**LOC100813145, Fe2OG dioxygenase domain-containing protein, Glycine max**

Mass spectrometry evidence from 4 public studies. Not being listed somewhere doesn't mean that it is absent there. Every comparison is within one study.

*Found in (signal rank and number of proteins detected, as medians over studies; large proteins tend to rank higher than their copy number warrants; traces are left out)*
* seed [#1200 of 3500 (1 study)]
* leaf [#1300 of 4500 (2 studies, 1300 to 1400)]
* alternative protein food [#2300 of 4300 (1 study)]